## Mus musculus Ttc27 (Tetratricopeptide repeat protein 27)

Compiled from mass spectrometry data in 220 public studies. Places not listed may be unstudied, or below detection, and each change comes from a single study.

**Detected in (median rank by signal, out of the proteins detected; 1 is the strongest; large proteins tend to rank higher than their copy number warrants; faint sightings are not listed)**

- activated CD4+ T cells: no. 630 of 4600 (2 studies, 590 to 670)
- NSC-34 cells: no. 950 of 6300 (1 study)
- MH22a cells: no. 960 of 6300 (1 study)
- lymph node T cells: no. 1100 of 7000 (1 study)
- BMA3.1A7 cells: no. 960 of 5500 (1 study)
- cortical GFP-negative cells: no. 1100 of 4700 (1 study)
- N9 microglia: no. 1300 of 6300 (1 study)
- LLC cells: no. 1300 of 5500 (1 study)
- IMG microglial cells: no. 1600 of 7700 (2 studies)
- spermatocytes: no. 1700 of 7000 (1 study)
- activated B cells: no. 1800 of 7800 (2 studies)
- Th17 cells: no. 1600 of 6000 (1 study)
- somites: no. 1800 of 7500 (1 study)
- testis: no. 1700 of 6600 (6 studies, 1500 to 3700)
- ML-1 cells: no. 1800 of 7000 (1 study)
- round spermatids: no. 1800 of 6100 (2 studies, 1500 to 2000)
- anterior presomitic mesoderm: no. 2000 of 7500 (1 study)
- blood progenitor cells: no. 2100 of 8300 (1 study)
- BV-2 cells: no. 1800 of 6200 (3 studies, 1500 to 2800)
- RAW264.7 cells (Mus musculus with Streptococcus suis): no. 1200 of 2800 (1 study)
- spermatogonia: no. 1800 of 5900 (2 studies, 1700 to 1800)
- spinal cord macrophages: no. 2200 of 8400 (1 study)
- Pfa1 cells: no. 1500 of 4100 (1 study)
- embryo head: no. 2100 of 7400 (1 study)
- CGR8 cells: no. 1900 of 6000 (1 study)
- posterior presomitic mesoderm: no. 2100 of 7400 (1 study)
- E0771 cells: no. 2000 of 6000 (1 study)
- Ba/F3 cells: no. 1800 of 4900 (3 studies, 1600 to 1900)
- Th2 cells: no. 2200 of 7200 (2 studies, 1600 to 2800)
- naive CD4+ T cells: no. 1600 of 3800 (3 studies, 1500 to 2900)
- head: no. 2000 of 5800 (1 study)
- B16-F10 cells: no. 2300 of 7400 (1 study)
- retinal progenitor cells: no. 1900 of 4700 (1 study)
- lung adenocarcinoma cells: no. 2000 of 5500 (1 study)
- immortalized bone marrow-derived macrophages: no. 2000 of 5400 (2 studies, 1800 to 2300)
- embryonic stem cells: no. 2000 of 5000 (23 studies, middle half 1700 to 2400)
- NIH-3T3 cells: no. 2200 of 5800 (4 studies, 1900 to 2600)
- hematopoietic progenitor cells: no. 2400 of 6600 (1 study)
- immortalized macrophages: no. 2100 of 4900 (1 study)
- pre-B cells: no. 1700 of 3100 (1 study)
- iKras PDAC cells: no. 2200 of 5100 (1 study)
- bone marrow-derived macrophages: no. 2400 of 6400 (4 studies, 2000 to 3400)
- cortical astrocytes: no. 2500 of 6500 (1 study)
- gastruloids: no. 2200 of 5000 (1 study)
- Hoxb8 progenitor cells: no. 2200 of 4800 (1 study)
- B cells: no. 2700 of 7000 (2 studies, 1400 to 3900)
- preCFU-E bone marrow progenitors: no. 2200 of 4400 (1 study)
- MutuDC cells: no. 2600 of 6400 (1 study)
- Hepa 1-6 cells: no. 2900 of 7800 (1 study)
- B16 cells: no. 2400 of 5600 (1 study)
- lens: no. 1800 of 3100 (2 studies, 1700 to 2000)
- fibroblasts: no. 2600 of 6400 (2 studies, 2200 to 3100)
- ovary: no. 2900 of 7900 (1 study)
- brown adipose tissue: no. 2800 of 7000 (2 studies, 1300 to 4300)
- embryo: no. 2500 of 5400 (2 studies, 1700 to 3300)
- CD8+ T cells: no. 2800 of 6800 (10 studies, middle half 1800 to 3300)
- MIN6 cells: no. 3100 of 8300 (1 study)
- J774A.1 cells: no. 2600 of 5900 (1 study)
- T cells: no. 2800 of 6800 (2 studies, 2700 to 3000)
- MII oocytes: no. 2500 of 5200 (2 studies, 2400 to 2600)
- activated splenocytes: no. 2500 of 5000 (1 study)
- primary myoblasts: no. 2700 of 6000 (1 study)
- late 1-cell embryo: no. 2500 of 5200 (2 studies, 2400 to 2700)
- late 2-cell embryo: no. 2500 of 5200 (2 studies, 2500 to 2600)
- lung fibroblasts: no. 3000 of 7100 (1 study)
- cytotoxic T cells: no. 2900 of 6600 (5 studies, 2300 to 3400)
- mast cells: no. 2900 of 6600 (1 study)
- pluripotent stem cells: no. 3100 of 7000 (1 study)
- embryonic fibroblasts: no. 3000 of 6400 (17 studies, middle half 1900 to 3800)
- RAW264.7 cells: no. 2800 of 5300 (3 studies, 2600 to 2900)
- prefrontal cortex: no. 3000 of 6200 (1 study)
- skin fibroblasts: no. 2900 of 5400 (1 study)
- pancreatic cancer organoids: no. 2800 of 5100 (1 study)
- mIMCD3 cells: no. 2900 of 5400 (1 study)
- colon epithelial cells: no. 3100 of 6200 (2 studies, 2700 to 3600)
- full-grown oocytes: no. 2600 of 4200 (1 study)
- preMegE bone marrow progenitors: no. 2600 of 4200 (1 study)
- paw skin: no. 3400 of 6900 (2 studies, 3100 to 3700)
- tenocytes: no. 3300 of 6200 (1 study)
- bone marrow inflammatory monocytes: no. 3500 of 6700 (1 study)
- spinal cord neural stem cells: no. 3200 of 5400 (1 study)
- bone marrow: no. 3800 of 7600 (2 studies, 3700 to 3900)
- diaphragm: no. 3400 of 6100 (1 study)
- thalamus: no. 4100 of 8800 (1 study)
- liver: no. 3700 of 7100 (11 studies, middle half 3300 to 4600)
- CD4+ T cells: no. 3800 of 7100 (5 studies, 2300 to 4500)
- visceral adipose tissue: no. 4200 of 8700 (1 study)
- MEF cells: no. 3200 of 5100 (1 study)
- AML cells: no. 3400 of 5600 (1 study)
- heart left ventricle: no. 3200 of 5000 (1 study)
- neocortex: no. 3300 of 5100 (1 study)
- spinal cord stem cell cultures: no. 4000 of 7700 (1 study)
- Neuro-2a cells: no. 3900 of 7200 (2 studies, 3300 to 4600)
- pancreatic epithelial cells: no. 3400 of 5400 (1 study)
- striatum: no. 4300 of 8300 (2 studies, 3100 to 5400)
- LM3 cells: no. 3600 of 5800 (1 study)
- pancreatic cancer cells: no. 4000 of 7100 (1 study)
- hippocampus: no. 4100 of 7300 (3 studies, 3500 to 4100)
- brain: no. 4300 of 8000 (6 studies, 3900 to 5100)
- cortical neurons (Mus musculus with West Nile virus): no. 3300 of 4800 (1 study)
- retina: no. 4100 of 7300 (1 study)
- mini-oocytes: no. 3700 of 6000 (1 study)
- cerebral cortex: no. 4500 of 8600 (1 study)
- sciatic nerve: no. 4000 of 6800 (2 studies, 3800 to 4200)
- thymus: no. 4300 of 7900 (2 studies, 4000 to 4600)
- subcutaneous adipose tissue: no. 4600 of 8700 (1 study)
- forearm bone: no. 4000 of 6400 (1 study)
- cortical neurons: no. 4200 of 6900 (3 studies, 3000 to 4900)
- primary neurons: no. 4900 of 9200 (1 study)
- C2C12 cells: no. 4100 of 6100 (2 studies, 3300 to 4800)
- colon: no. 5000 of 8800 (3 studies, 2400 to 5300)
- hippocampal neurons: no. 4800 of 8000 (1 study)
- pelvis: no. 4200 of 6100 (1 study)
- kidney: no. 4400 of 6800 (3 studies, 4400 to 5100)
- adipose tissue: no. 4400 of 6500 (1 study)
- pancreas: no. 4800 of 7400 (2 studies, 4600 to 5000)
- spleen: no. 5000 of 8100 (5 studies, 1200 to 5400)
- muscle stem cells: no. 4600 of 6900 (1 study)
- dorsal root ganglion: no. 5300 of 8800 (2 studies, 4900 to 5700)
- glomeruli: no. 5700 of 9700 (1 study)
- intestine: no. 5200 of 8000 (1 study)
- hepatoma cells: no. 5400 of 8600 (1 study)
- gonadal white adipocytes: no. 5100 of 7600 (1 study)

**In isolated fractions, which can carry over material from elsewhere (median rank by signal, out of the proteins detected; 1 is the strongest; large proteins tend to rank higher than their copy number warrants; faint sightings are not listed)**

- bone marrow, cytoplasm: no. 1500 of 7300 (1 study)
- bone marrow, membranes: no. 2500 of 8900 (1 study)

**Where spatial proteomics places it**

- cytosol: E14TG2a cells
- cytoplasm: liver

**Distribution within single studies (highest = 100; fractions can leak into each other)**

- BV-2 cells 100, cultured microglia 2, microglia 2
- fractions of neural stem cells: cytosol 100, whole 58, nucleus 11

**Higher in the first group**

- LPS + IL-4 stimulation vs naive [primary B cells from mouse lymph nodes, activated in culture]: 6.6-fold (n=3)
- activated vs naive [primary B cells from mouse lymph nodes]: 6.4-fold (n=3)
- LPS and IL-4 (24 h) vs naive [CD19+ B cells sorted from lymph nodes of adult C57BL/6 mice]: 3.8-fold (n=3)
- anti-CD40 (40 h) vs naive [B cells purified from lymph nodes of adult C57BL/6 mice]: 2.4-fold (n=3)
- anti-CD40 + IL-4 (40 h) vs naive [B cells purified from lymph nodes of adult C57BL/6 mice]: 3.4-fold (n=3)
- anti-IgM (40 h) vs naive [B cells purified from lymph nodes of adult C57BL/6 mice]: 5.1-fold (n=3)
- anti-IgM + anti-CD40 (40 h) vs naive [B cells purified from lymph nodes of adult C57BL/6 mice]: 5.2-fold (n=3); this study has 2 more such comparisons
- leukemia with homozygous mutant IL7R vs control pro/pre-B cells [sorted CD45-intermediate B220-intermediate IgM-negative pro- and pre-B cell precursors from bone marrow of mice]: 1.6-fold (n=3)
- CD3/CD28 activation for 24 h vs non-stimulated, empty vector [primary CD4+ T cells from mice transduced with an empty vector]: 1.9-fold (n=4)
- CD3/CD28 activation for 48 h vs non-stimulated, empty vector [primary CD4+ T cells from mice transduced with an empty vector]: 1.9-fold (n=4)
- CD3/CD28 stimulation for 48 h vs not stimulated, Foxk1 knockout [CD8+ T cells from wild-type mice]: 3.4-fold (n=4)
- day 3 vs day 0 of reprogramming, wild-type [mouse embryonic fibroblasts and early iPSC colonies during reprogramming with Yamanaka factors]: 2.5-fold (n=3)
- day 3 vs day 0 of reprogramming, CYLD-deficient [mouse embryonic fibroblasts and early iPSC colonies during reprogramming with Yamanaka factors]: 3.7-fold (n=3)
- serum/LIF steady state vs 2iL ground state [mouse E14Tg2a embryonic stem cells]: 2.3-fold (n=3)
- 2iL to serum/LIF for 3 days vs 2iL [mouse E14Tg2a embryonic stem cells]: 1.6-fold (n=3)
- 2iL to serum/LIF for 7 days vs 2iL [mouse E14Tg2a embryonic stem cells]: 1.6-fold (n=3)
- wild-type Citrobacter rodentium infection vs uninfected [intestinal epithelial cells isolated from the colon of mice]: 1.4-fold (n=2)
- ethanol vs untreated, in wild-type cells [mouse kidney medullary (KM) cells]: 2.4-fold (n=3)

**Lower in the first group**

- Myc knockout vs control [splenic follicular B cells from mice, sorted and activated in culture with anti-IgM and IL-4 for 24 h]: 1.7-fold (n=3)
- TLR9 ligand added vs none, in Rock1 knockout B cells stimulated with anti-IgM and anti-CD40 [splenic CD23+ B cells from mice, purified and stimulated in vitro]: 1.3-fold (n=4)
- 4 weeks vs 1 week of age [brain of C57BL/6J mice]: 1.6-fold (n=9)
- PD184352 (2 uM) vs no inhibitor, both GP33-stimulated for 24 h [CD8 T cells sorted from lymph nodes of P14 TCR-transgenic mice after in vitro peptide stimulation]: 2.3-fold (n=3)
- 6-AN/Cys@ZIF-8 (24 h) vs untreated [mouse Hepa1-6 hepatoma cells]: 1.7-fold (n=4)
- IL-4 vs untreated [cultured primary mouse mast cells]: 1.5-fold (n=4)
- IgE and IL-4 vs untreated [cultured primary mouse mast cells]: 1.7-fold (n=4)
- NHWD870 (4 mg/kg, 3 weeks) vs untreated [testis of six-week-old male C57 mice]: 1.3-fold (n=3)

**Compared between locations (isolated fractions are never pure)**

- MoVes vs large EVs [extracellular vesicles from mouse 4T1 breast cancer cells]: 2.7-fold lower (n=3)
- GFP-positive interneurons vs GFP-negative cells, both sham [Mus musculus]: 2.9-fold lower (n=6)
- kidney vs brain [Mus musculus]: 1.4-fold lower (n=2)
- nucleus vs whole cell input [mouse neural stem cells]: 5.3-fold lower (n=4)
- nucleus vs cytosol [mouse neural stem cells]: 9.3-fold lower (n=4)
- preCFU-E vs preMegE, both wild type [Mus musculus]: 1.5-fold higher (n=3)